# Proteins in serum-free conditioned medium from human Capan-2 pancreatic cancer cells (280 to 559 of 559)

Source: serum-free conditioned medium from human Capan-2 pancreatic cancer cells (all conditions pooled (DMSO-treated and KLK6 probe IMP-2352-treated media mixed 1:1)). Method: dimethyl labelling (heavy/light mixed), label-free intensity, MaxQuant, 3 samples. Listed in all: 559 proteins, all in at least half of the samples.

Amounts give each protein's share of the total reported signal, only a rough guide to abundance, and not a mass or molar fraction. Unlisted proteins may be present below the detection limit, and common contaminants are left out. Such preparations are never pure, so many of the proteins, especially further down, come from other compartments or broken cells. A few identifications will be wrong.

280. MAT2B Methionine adenosyltransferase 2 subunit beta  430 ppm
281. LMAN2 Vesicular integral-membrane protein VIP36  430 ppm, known location: endoplasmic reticulum and Golgi
282. SMAP Small acidic protein  430 ppm, found in 2 of 3
283. NECTIN4 Nectin-4  430 ppm, known location: cell membrane and cell junction
284. SRSF6 Serine/arginine-rich splicing factor 6  430 ppm, known location: nucleus
285. XPNPEP1 Xaa-Pro aminopeptidase 1  420 ppm, known location: cytoplasm and cytosol
286. NAP1L4 Nucleosome assembly protein 1-like 4  420 ppm, known location: nucleus and cytoplasm
287. RUVBL2 RuvB-like 2  420 ppm, known location: nucleus and nucleoplasm
288. TIMP1 Metalloproteinase inhibitor 1  420 ppm, known location: secreted
289. IL1RAP Interleukin-1 receptor accessory protein  410 ppm, known location: cell membrane and secreted
290. B3GNT3 N-acetyllactosaminide beta-1,3-N-acetylglucosaminyltransferase 3  410 ppm, known location: Golgi
291. CHMP4A Charged multivesicular body protein 4a  400 ppm, known location: cytoplasmic vesicle membrane and late endosome membrane
292. EIF6 Eukaryotic translation initiation factor 6  400 ppm, known location: cytoplasm and nucleus
293. PSMB1 Proteasome subunit beta type-1  400 ppm, known location: cytoplasm and nucleus
294. TTLL12 Tubulin--tyrosine ligase-like protein 12  400 ppm, known location: cytoplasm and midbody
295. IDH1 Isocitrate dehydrogenase [NADP] cytoplasmic  390 ppm, known location: cytoplasm and cytosol
296. RPS8 Small ribosomal subunit protein eS8  390 ppm, known location: cytoplasm and membrane
297. ALDH3B1 Aldehyde dehydrogenase family 3 member B1  390 ppm, known location: cell membrane
298. BAIAP2 BAR/IMD domain-containing adapter protein 2  390 ppm, known location: cytoplasm and membrane
299. CCT2 T-complex protein 1 subunit beta  390 ppm, known location: cytoplasm
300. IDUA Alpha-L-iduronidase  390 ppm, known location: lysosome
301. PSMA7/PSMA8 Proteasome subunit alpha type-7  380 ppm, known location: cytoplasm and nucleus
302. PPP2R1A Serine/threonine-protein phosphatase 2A 65 kDa regulatory subunit A alpha isoform  380 ppm, known location: cytoplasm and nucleus
303. ARF1/ARF3 ADP-ribosylation factor 1  380 ppm, known location: Golgi and synapse
304. SAFB Scaffold attachment factor B1  370 ppm, found in 2 of 3, known location: nucleus
305. LGMN Legumain  370 ppm, known location: lysosome
306. CHMP1A Charged multivesicular body protein 1a  370 ppm, known location: cytoplasm and endosome membrane
307. QPRT Nicotinate-nucleotide pyrophosphorylase [carboxylating]  360 ppm
308. STC2 Stanniocalcin-2  360 ppm, known location: secreted
309. MINPP1 Multiple inositol polyphosphate phosphatase 1  360 ppm, known location: endoplasmic reticulum and secreted
310. GNS N-acetylglucosamine-6-sulfatase  360 ppm, known location: lysosome
311. PAM Peptidyl-glycine alpha-amidating monooxygenase  360 ppm, known location: cytoplasmic vesicle and secretory vesicle membrane
312. TXNRD1 Thioredoxin reductase 1, cytoplasmic  360 ppm, known location: cytoplasm and nucleus
313. MYL12A/MYL12B Myosin regulatory light chain 12A  360 ppm
314. PPIH Peptidyl-prolyl cis-trans isomerase H  350 ppm, known location: nucleus and cytoplasm
315. CTNNB1 Catenin beta-1  350 ppm, known location: cytoplasm and nucleus
316. ACTR3 Actin-related protein 3  350 ppm, known location: cytoplasm and cytoskeleton
317. B4GAT1 Beta-1,4-glucuronyltransferase 1  340 ppm, known location: Golgi
318. HPRT1 Hypoxanthine-guanine phosphoribosyltransferase  340 ppm, known location: cytoplasm
319. HNRNPL Heterogeneous nuclear ribonucleoprotein L  340 ppm, known location: nucleus and nucleoplasm
320. CARHSP1 Calcium-regulated heat-stable protein 1  330 ppm, known location: cytoplasm and p-body
321. EIF3B Eukaryotic translation initiation factor 3 subunit B  330 ppm, known location: cytoplasm and stress granule
322. GALC Galactocerebrosidase  330 ppm, known location: lysosome
323. UBE2V1 Ubiquitin-conjugating enzyme E2 variant 1  330 ppm, known location: nucleus
324. SMC3 Structural maintenance of chromosomes protein 3  330 ppm, known location: nucleus and chromosome
325. FRAS1 Extracellular matrix organizing protein FRAS1  330 ppm, known location: cell membrane
326. HNRNPH3 Heterogeneous nuclear ribonucleoprotein H3  330 ppm, known location: nucleus
327. GSS Glutathione synthetase  330 ppm
328. AHSA1 Activator of 90 kDa heat shock protein ATPase homolog 1  320 ppm, known location: cytoplasm and cytosol
329. G3BP1 Ras GTPase-activating protein-binding protein 1  320 ppm, known location: cytoplasm and cytosol
330. TARS1 Threonine--tRNA ligase 1, cytoplasmic  320 ppm, known location: cytoplasm
331. ALCAM CD166 antigen  320 ppm, known location: cell membrane and cell projection
332. RPL28 Large ribosomal subunit protein eL28  320 ppm, known location: cytoplasm
333. PACSIN2 Protein kinase C and casein kinase substrate in neurons protein 2  320 ppm, known location: cytoplasm and cytoskeleton
334. XRCC6 X-ray repair cross-complementing protein 6  320 ppm, known location: nucleus and chromosome
335. PABPN1/BCL2L2 Polyadenylate-binding protein 2  310 ppm, known location: nucleus and cytoplasm
336. DHX15 ATP-dependent RNA helicase DHX15  310 ppm, known location: nucleus and nucleolus
337. TCP1 T-complex protein 1 subunit alpha  310 ppm, known location: cytoplasm and cytosol
338. SERPINH1 Serpin H1  310 ppm, known location: endoplasmic reticulum
339. LCN2 Neutrophil gelatinase-associated lipocalin  310 ppm, known location: secreted and cytoplasmic granule lumen
340. RPS5 Small ribosomal subunit protein uS7  310 ppm, known location: cytoplasm and nucleus
341. P4HB Protein disulfide-isomerase  300 ppm, found in 2 of 3, known location: endoplasmic reticulum and melanosome
342. CCDC124 Coiled-coil domain-containing protein 124  300 ppm, known location: cytoplasm and cytoskeleton
343. ANXA11 Annexin A11  300 ppm, known location: cytoplasm and melanosome
344. EDF1 Endothelial differentiation-related factor 1  300 ppm, found in 2 of 3, known location: cytoplasm and nucleus
345. EIF3J Eukaryotic translation initiation factor 3 subunit J  300 ppm, known location: cytoplasm
346. MYO1C Unconventional myosin-Ic  300 ppm, known location: cytoplasm and nucleus
347. CTSV Cathepsin L2  290 ppm, known location: lysosome
348. RPL18 Large ribosomal subunit protein eL18  290 ppm, known location: cytoplasm and cytosol
349. SRPX2 Sushi repeat-containing protein SRPX2  290 ppm, known location: secreted and cytoplasm
350. PCBP2/PCBP3/PCBP1 Poly(rC)-binding protein 2  280 ppm, known location: nucleus and cytoplasm
351. MACF1 Microtubule-actin cross-linking factor 1, isoforms 1/2/3/4/5  280 ppm, known location: cytoplasm and cytoskeleton
352. DSG2 Desmoglein-2  280 ppm, known location: cell membrane and cell junction
353. CDH3 Cadherin-3  280 ppm, found in 2 of 3, known location: cell membrane
354. RPS13 Small ribosomal subunit protein uS15  280 ppm, known location: cytoplasm and nucleus
355. HNRNPA2B1 Heterogeneous nuclear ribonucleoproteins A2/B1  280 ppm, known location: nucleus and nucleoplasm
356. CAPNS1 Calpain small subunit 1  280 ppm, known location: cytoplasm and cell membrane
357. SEPTIN7 Septin-7  280 ppm, found in 2 of 3, known location: cytoplasm and chromosome
358. RPS3 Small ribosomal subunit protein uS3  280 ppm, known location: cytoplasm and nucleus
359. HYOU1 Hypoxia up-regulated protein 1  280 ppm, known location: endoplasmic reticulum
360. RCC2 Protein RCC2  280 ppm, known location: nucleus and nucleolus
361. ANXA5 Annexin A5  280 ppm
362. TMBIM1 Protein lifeguard 3  270 ppm, known location: membrane and lysosome
363. RPL8 Large ribosomal subunit protein uL2  270 ppm, known location: cytoplasm
364. CTNNA1 Catenin alpha-1  270 ppm, known location: cytoplasm and cytoskeleton
365. PCSK9 Proprotein convertase subtilisin/kexin type 9  270 ppm, known location: cytoplasm and secreted
366. EML4 Echinoderm microtubule-associated protein-like 4  270 ppm, known location: cytoplasm and cytoskeleton
367. NRP1 Neuropilin-1  270 ppm, known location: secreted and mitochondrion
368. SDCBP Syntenin-1  260 ppm, found in 2 of 3, known location: cell junction and focal adhesion
369. TMC5 Transmembrane channel-like protein 5  260 ppm, known location: membrane
370. SNRPG/SNRPGP15 Small nuclear ribonucleoprotein G  260 ppm, known location: cytoplasm and cytosol
371. RPS25 Small ribosomal subunit protein eS25  260 ppm, known location: cytoplasm
372. NARS1 Asparagine--tRNA ligase, cytoplasmic  260 ppm, known location: cytoplasm
373. RBM8A RNA-binding protein 8A  250 ppm, known location: nucleus and cytoplasm
374. GMPS GMP synthase [glutamine-hydrolyzing]  250 ppm, known location: cytoplasm and cytosol
375. CDKN2A Tumor suppressor ARF  250 ppm, found in 2 of 3, known location: nucleus and nucleolus
376. LAD1 Ladinin-1  250 ppm, found in 2 of 3, known location: secreted and extracellular space
377. GALNT7 N-acetylgalactosaminyltransferase 7  250 ppm, known location: Golgi
378. RPS26P11/RPS26 Putative ribosomal protein eS26-like  250 ppm
379. FURIN Furin  250 ppm, known location: Golgi and cell membrane
380. ACY1 Aminoacylase-1  240 ppm, known location: cytoplasm
381. MARS1 Methionine--tRNA ligase, cytoplasmic  240 ppm, known location: cytoplasm and cytosol
382. HSPH1 Heat shock protein 105 kDa  240 ppm, known location: cytoplasm
383. CORO1C Coronin-1C  240 ppm, known location: cell membrane and cell projection
384. TLN1 Talin-1  240 ppm, known location: cell projection and ruffle membrane
385. CLSTN3 Calsyntenin-3  240 ppm, known location: postsynaptic cell membrane and endoplasmic reticulum
386. LMNB2 Lamin-B2  240 ppm, known location: nucleus
387. ADRM1 Proteasomal ubiquitin receptor ADRM1  240 ppm, known location: cytoplasm and nucleus
388. LRG1 Leucine-rich alpha-2-glycoprotein  240 ppm, known location: secreted
389. SNX2 Sorting nexin-2  240 ppm, known location: early endosome membrane and cell projection
390. PCMT1 Protein-L-isoaspartate(D-aspartate) O-methyltransferase  230 ppm, known location: cytoplasm and cytosol
391. RACK1 Small ribosomal subunit protein RACK1  230 ppm, found in 2 of 3, known location: cell membrane and cytoplasm
392. DSC2 Desmocollin-2  230 ppm, known location: cell membrane and cell junction
393. MVB12A Multivesicular body subunit 12A  220 ppm, found in 2 of 3, known location: cytoplasm and nucleus
394. AIMP1 Aminoacyl tRNA synthase complex-interacting multifunctional protein 1  220 ppm, known location: nucleus and cytoplasm
395. RPL24 Large ribosomal subunit protein eL24  220 ppm, known location: cytoplasm
396. EIF3D Eukaryotic translation initiation factor 3 subunit D  220 ppm, known location: cytoplasm
397. CYRIB CYFIP-related Rac1 interactor B  220 ppm, known location: membrane and mitochondrion
398. PRDX2 Peroxiredoxin-2  220 ppm, known location: cytoplasm
399. LARS1 Leucine--tRNA ligase, cytoplasmic  210 ppm, known location: cytoplasm
400. HNRNPC Heterogeneous nuclear ribonucleoproteins C1/C2  210 ppm, known location: nucleus
401. SMS Spermine synthase  210 ppm
402. FARSA Phenylalanine--tRNA ligase alpha subunit  210 ppm, known location: cytoplasm
403. RPL4 Large ribosomal subunit protein uL4  210 ppm, known location: cytoplasm
404. PPP1R7 Protein phosphatase 1 regulatory subunit 7  210 ppm, known location: nucleus
405. ECM1 Extracellular matrix protein 1  210 ppm, known location: secreted and extracellular space
406. DDR1 Epithelial discoidin domain-containing receptor 1  210 ppm, known location: cell membrane and secreted
407. LTBP4 Latent-transforming growth factor beta-binding protein 4  210 ppm, found in 2 of 3, known location: secreted and extracellular space
408. GALE UDP-glucose 4-epimerase  210 ppm
409. CAPN2 Calpain-2 catalytic subunit  200 ppm, known location: cytoplasm and cell membrane
410. KRAS GTPase KRas  200 ppm, known location: cell membrane and endomembrane system
411. CDK1 Cyclin-dependent kinase 1  200 ppm, known location: nucleus and cytoplasm
412. EPHA2 Ephrin type-A receptor 2  200 ppm, known location: cell membrane and cell projection
413. HNRNPUL2 Heterogeneous nuclear ribonucleoprotein U-like protein 2  200 ppm, found in 2 of 3, known location: nucleus
414. SEPTIN11 Septin-11  200 ppm, found in 2 of 3, known location: cytoplasm and cytoskeleton
415. LSM8 U6 snRNA-associated Sm-like protein LSm8  200 ppm, known location: nucleus
416. APEH Acylamino-acid-releasing enzyme  200 ppm, known location: cytoplasm
417. WASF2 Actin-binding protein WASF2  200 ppm, known location: cytoplasm and cytoskeleton
418. EIF4A1/EIF4A2 Eukaryotic initiation factor 4A-I  200 ppm, known location: cytoplasm and perinuclear region
419. EIF3G Eukaryotic translation initiation factor 3 subunit G  200 ppm, known location: cytoplasm and nucleus
420. TCEA1 Transcription elongation factor A protein 1  200 ppm, known location: nucleus
421. COMP Cartilage oligomeric matrix protein  200 ppm, known location: secreted and extracellular space
422. RAB11A/RAB11B Ras-related protein Rab-11A  190 ppm, found in 2 of 3, known location: cell membrane and endosome membrane
423. ERAP1 Endoplasmic reticulum aminopeptidase 1  190 ppm, known location: endoplasmic reticulum
424. PGM2 Phosphopentomutase  190 ppm, known location: cytoplasm and cytosol
425. LMNB1 Lamin-B1  190 ppm, known location: nucleus
426. PSME1 Proteasome activator complex subunit 1  190 ppm, found in 2 of 3
427. ATP6AP2 Renin receptor  190 ppm, known location: endoplasmic reticulum and lysosome
428. IARS1 Isoleucine--tRNA ligase, cytoplasmic  180 ppm, known location: cytoplasm and cytosol
429. EVPL Envoplakin  180 ppm, known location: cell junction and desmosome
430. HSPD1 60 kDa heat shock protein, mitochondrial  180 ppm, known location: mitochondrion
431. PROM2 Prominin-2  180 ppm, known location: apical cell membrane and basolateral cell membrane
432. BMP1 Bone morphogenetic protein 1  180 ppm, known location: Golgi and secreted
433. SARNP SAP domain-containing ribonucleoprotein  180 ppm, found in 2 of 3, known location: nucleus
434. PGM1 Phosphoglucomutase-1  170 ppm, found in 2 of 3, known location: cytoplasm
435. GIPC1 PDZ domain-containing protein GIPC1  170 ppm, known location: cytoplasm and membrane
436. PSMC6 26S proteasome regulatory subunit 10B  170 ppm, known location: cytoplasm and nucleus
437. SH3BGRL Adapter SH3BGRL  170 ppm, known location: cytoplasm and cytosol
438. LAMC1 Laminin subunit gamma-1  170 ppm, known location: secreted and extracellular space
439. RHOG Rho-related GTP-binding protein RhoG  170 ppm, found in 2 of 3, known location: cell membrane
440. EFNA5 Ephrin-A5  170 ppm, known location: cell membrane and membrane
441. KRT7 Keratin, type II cytoskeletal 7  170 ppm, known location: cytoplasm
442. PML Protein PML  170 ppm, known location: nucleus and nucleoplasm
443. GDI1 Rab GDP dissociation inhibitor alpha  170 ppm, known location: cytoplasm and Golgi
444. PPM1B/PPM1A Protein phosphatase 1B  160 ppm, known location: cytoplasm and cytosol
445. TPR Nucleoprotein TPR  160 ppm, found in 2 of 3, known location: nucleus and nuclear pore complex
446. DIP2B Disco-interacting protein 2 homolog B  160 ppm, known location: cell projection and dendrite
447. HCFC1 Host cell factor 1  160 ppm, known location: cytoplasm and nucleus
448. PTPRK Receptor-type tyrosine-protein phosphatase kappa  160 ppm, known location: cell junction and adherens junction
449. SRSF10/SRSF12 Serine/arginine-rich splicing factor 10  160 ppm, found in 2 of 3, known location: nucleus and cytoplasm
450. CS Citrate synthase, mitochondrial  160 ppm, known location: mitochondrion
451. SEMA3B Semaphorin-3B  160 ppm, found in 2 of 3, known location: secreted and endoplasmic reticulum
452. ITGB4 Integrin beta-4  160 ppm, known location: cell membrane and cell junction
453. RARS1 Arginine--tRNA ligase, cytoplasmic  160 ppm, found in 2 of 3, known location: cytoplasm and cytosol
454. MSN Moesin  160 ppm, known location: cell membrane and cytoplasm
455. TAOK3 Serine/threonine-protein kinase TAO3  150 ppm, known location: cytoplasm and cell membrane
456. LTA4H Leukotriene A-4 hydrolase  150 ppm, known location: cytoplasm
457. DCPS m7GpppX diphosphatase  150 ppm, known location: cytoplasm and nucleus
458. SEPTIN9 Septin-9  150 ppm, found in 2 of 3, known location: cytoplasm and cytoskeleton
459. RPS19 Small ribosomal subunit protein eS19  150 ppm, known location: cytoplasm and nucleus
460. YWHAZ 14-3-3 protein zeta/delta  150 ppm, found in 2 of 3, known location: cytoplasm and melanosome
461. PTBP1 Polypyrimidine tract-binding protein 1  150 ppm, known location: nucleus
462. RALB Ras-related protein Ral-B  150 ppm, known location: cell membrane and midbody
463. VPS26A Vacuolar protein sorting-associated protein 26A  150 ppm, known location: cytoplasm and endosome membrane
464. CUL4A/CUL4B Cullin-4A  140 ppm, found in 2 of 3
465. PNP Purine nucleoside phosphorylase  140 ppm, known location: cytoplasm
466. SPR Sepiapterin reductase  140 ppm, known location: cytoplasm
467. SWAP70 Switch-associated protein 70  140 ppm, known location: cytoplasm and cell membrane
468. PSMB9 Proteasome subunit beta type-9  140 ppm, found in 2 of 3, known location: cytoplasm and nucleus
469. CTSA Lysosomal protective protein  140 ppm, known location: lysosome
470. ANXA4 Annexin A4  140 ppm, known location: zymogen granule membrane
471. GOT2 Aspartate aminotransferase, mitochondrial  130 ppm, known location: mitochondrion and cell membrane
472. LDHA L-lactate dehydrogenase A chain  130 ppm, known location: cytoplasm
473. SFPQ Splicing factor, proline- and glutamine-rich  130 ppm, found in 2 of 3, known location: nucleus and cytoplasm
474. MCM6 DNA replication licensing factor MCM6  130 ppm, found in 2 of 3, known location: nucleus and chromosome
475. MAGOHB Protein mago nashi homolog 2  130 ppm, known location: nucleus
476. PYGB/PYGM/PYGL Glycogen phosphorylase, brain form  130 ppm
477. EFHD2 EF-hand domain-containing protein D2  130 ppm, found in 2 of 3, known location: membrane raft
478. TMEM132A Transmembrane protein 132A  130 ppm, known location: Golgi and endoplasmic reticulum
479. SERPINB1 Leukocyte elastase inhibitor  130 ppm, found in 2 of 3, known location: secreted and cytoplasm
480. PTX3 Pentraxin-related protein PTX3  120 ppm, known location: secreted
481. STX12 Syntaxin-12  120 ppm, known location: endosome membrane and Golgi
482. GFPT1/GFPT2 Glutamine--fructose-6-phosphate aminotransferase [isomerizing] 1  120 ppm
483. SF3B3 Splicing factor 3B subunit 3  120 ppm, known location: nucleus
484. RRAS2 Ras-related protein R-Ras2  120 ppm, known location: cell membrane and Golgi
485. CTSS Cathepsin S  120 ppm, found in 2 of 3, known location: lysosome and secreted
486. ACAT2 Acetyl-CoA acetyltransferase, cytosolic  120 ppm, known location: cytoplasm and cytosol
487. CCT7 T-complex protein 1 subunit eta  120 ppm, found in 2 of 3, known location: cytoplasm
488. EIF2S1 Eukaryotic translation initiation factor 2 subunit 1  120 ppm, known location: cytoplasm and stress granule
489. RPL7A Large ribosomal subunit protein eL8  120 ppm, known location: cytoplasm
490. GUSB Beta-glucuronidase  120 ppm, known location: lysosome
491. SORD Sorbitol dehydrogenase  110 ppm, known location: mitochondrion and cell projection
492. TIMP2 Metalloproteinase inhibitor 2  110 ppm, known location: secreted
493. RBM3 RNA-binding protein 3  110 ppm, known location: nucleus and cytoplasm
494. SORL1 Sortilin-related receptor  110 ppm, known location: Golgi and endosome membrane
495. MCM3 DNA replication licensing factor MCM3  110 ppm, known location: nucleus and chromosome
496. PSMD11 26S proteasome non-ATPase regulatory subunit 11  110 ppm, known location: nucleus and cytoplasm
497. TSTD1 Thiosulfate:glutathione sulfurtransferase  110 ppm, known location: cytoplasm and perinuclear region
498. RPS14 Small ribosomal subunit protein uS11  100 ppm, known location: cytoplasm and nucleus
499. ETF1 Eukaryotic peptide chain release factor subunit 1  98 ppm, found in 2 of 3, known location: cytoplasm
500. CHID1 Chitinase domain-containing protein 1  98 ppm, known location: secreted and lysosome
501. HARS1 Histidine--tRNA ligase, cytoplasmic  97 ppm, known location: cytoplasm
502. DAG1 Dystroglycan 1  96 ppm, found in 2 of 3, known location: secreted and extracellular space
503. CGN Cingulin  96 ppm, known location: cell junction and tight junction
504. UBE2S Ubiquitin-conjugating enzyme E2 S  96 ppm
505. CTSL Procathepsin L  95 ppm, found in 2 of 3, known location: lysosome and apical cell membrane
506. AKR7A2 Aflatoxin B1 aldehyde reductase member 2  94 ppm, known location: mitochondrion and Golgi
507. LFNG Beta-1,3-N-acetylglucosaminyltransferase lunatic fringe  94 ppm, known location: Golgi
508. ITCH E3 ubiquitin-protein ligase Itchy homolog  94 ppm, found in 2 of 3, known location: cell membrane and cytoplasm
509. FMC1/LUC7L2 Protein FMC1 homolog  93 ppm, known location: mitochondrion
510. NIBAN2 Protein Niban 2  92 ppm, known location: cytoplasm and cytosol
511. NAA15 N-alpha-acetyltransferase 15, NatA auxiliary subunit  90 ppm, known location: cytoplasm and nucleus
512. EIF4A3 Eukaryotic initiation factor 4A-III  89 ppm, known location: nucleus and cytoplasm
513. GNAI2 Guanine nucleotide-binding protein G(i) subunit alpha-2  89 ppm, found in 2 of 3, known location: cytoplasm and cytoskeleton
514. NID1 Nidogen-1  89 ppm, found in 2 of 3, known location: secreted and extracellular space
515. EPRS1 Bifunctional glutamate/proline--tRNA ligase  88 ppm, found in 2 of 3, known location: cytoplasm and cytosol
516. BMP4 Bone morphogenetic protein 4  86 ppm, found in 2 of 3, known location: secreted and extracellular space
517. IFI35 Interferon-induced 35 kDa protein  86 ppm, known location: cytoplasm and nucleus
518. AHCY Adenosylhomocysteinase  86 ppm, found in 2 of 3, known location: cytoplasm and melanosome
519. PARP1 Poly [ADP-ribose] polymerase 1  85 ppm, found in 2 of 3, known location: chromosome and nucleus
520. UBXN1 UBX domain-containing protein 1  84 ppm, known location: cytoplasm
521. AGA N(4)-(beta-N-acetylglucosaminyl)-L-asparaginase  82 ppm, found in 2 of 3, known location: lysosome
522. RUVBL1 RuvB-like 1  82 ppm, found in 2 of 3, known location: nucleus and nucleoplasm
523. UFC1 Ubiquitin-fold modifier-conjugating enzyme 1  82 ppm
524. MYOF Myoferlin  81 ppm, known location: cell membrane and nucleus
525. CTSF Cathepsin F  78 ppm, found in 2 of 3, known location: lysosome
526. GPI Glucose-6-phosphate isomerase  76 ppm, found in 2 of 3, known location: cytoplasm and secreted
527. CPNE1 Copine-1  76 ppm, found in 2 of 3, known location: nucleus and cytoplasm
528. EEF1A1/EEF1A1P5/EEF1A2 Elongation factor 1-alpha 1  73 ppm, found in 2 of 3, known location: cytoplasm and nucleus
529. AHNAK Neuroblast differentiation-associated protein AHNAK  73 ppm, found in 2 of 3, known location: nucleus
530. COPG1 Coatomer subunit gamma-1  72 ppm, found in 2 of 3, known location: cytoplasm and Golgi
531. GALM Galactose mutarotase  72 ppm, found in 2 of 3, known location: cytoplasm
532. PLOD1 Procollagen-lysine,2-oxoglutarate 5-dioxygenase 1  71 ppm, found in 2 of 3, known location: rough endoplasmic reticulum membrane
533. ICAM1 Intercellular adhesion molecule 1  71 ppm, known location: membrane
534. GLG1 Golgi apparatus protein 1  68 ppm, found in 2 of 3, known location: Golgi and cytoplasm
535. NAA10 N-alpha-acetyltransferase 10  66 ppm, found in 2 of 3, known location: cytoplasm and nucleus
536. LAP3 Cytosol aminopeptidase  65 ppm, found in 2 of 3, known location: cytoplasm
537. SNRPD2 Small nuclear ribonucleoprotein Sm D2  62 ppm, found in 2 of 3, known location: cytoplasm and cytosol
538. SF3A3 Splicing factor 3A subunit 3  60 ppm, found in 2 of 3, known location: nucleus
539. SERPINB6 Serpin B6  59 ppm, known location: cytoplasm
540. ARL6IP5 PRA1 family protein 3  58 ppm, known location: endoplasmic reticulum and cell membrane
541. DCTN1 Dynactin subunit 1  57 ppm, found in 2 of 3, known location: cytoplasm and cytoskeleton
542. LANCL1 Glutathione S-transferase LANCL1  55 ppm, found in 2 of 3, known location: cytoplasm and cell membrane
543. AP2A1/AP2A2 AP-2 complex subunit alpha-1  55 ppm, found in 2 of 3, known location: cell membrane and membrane
544. APOE Apolipoprotein E  55 ppm, found in 2 of 3, known location: secreted and extracellular space
545. CBFB Core-binding factor subunit beta  55 ppm, found in 2 of 3, known location: nucleus
546. PSMD12 26S proteasome non-ATPase regulatory subunit 12  53 ppm, found in 2 of 3
547. SLK STE20-like serine/threonine-protein kinase  52 ppm, known location: cytoplasm
548. GSTP1 Glutathione S-transferase P  51 ppm, found in 2 of 3, known location: cytoplasm and mitochondrion
549. PRKAR2A cAMP-dependent protein kinase type II-alpha regulatory subunit  43 ppm, found in 2 of 3, known location: cytoplasm and cell membrane
550. CAD Multifunctional protein CAD  41 ppm, found in 2 of 3, known location: cytoplasm and nucleus
551. DPP7 Dipeptidyl peptidase 2  41 ppm, found in 2 of 3, known location: lysosome and cytoplasmic vesicle
552. SUPT16H FACT complex subunit SPT16  39 ppm, found in 2 of 3, known location: nucleus and chromosome
553. TOR1B Torsin-1B  39 ppm, found in 2 of 3, known location: endoplasmic reticulum and nucleus
554. HNRNPF/HNRNPH2/HNRNPH1 Heterogeneous nuclear ribonucleoprotein F  38 ppm, found in 2 of 3, known location: nucleus and nucleoplasm
555. MX1 Interferon-induced GTP-binding protein Mx1  36 ppm, found in 2 of 3, known location: cytoplasm and endoplasmic reticulum
556. SNRPB/SNRPN Small nuclear ribonucleoprotein-associated proteins B and B'  35 ppm, found in 2 of 3, known location: cytoplasm and cytosol
557. MGAT1 Alpha-1,3-mannosyl-glycoprotein 2-beta-N-acetylglucosaminyltransferase  33 ppm, found in 2 of 3, known location: Golgi and cytoplasm
558. DUSP23 Dual specificity protein phosphatase 23  30 ppm, found in 2 of 3, known location: cytoplasm and cytosol
559. RPL13A Large ribosomal subunit protein uL13  18 ppm, found in 2 of 3, known location: cytoplasm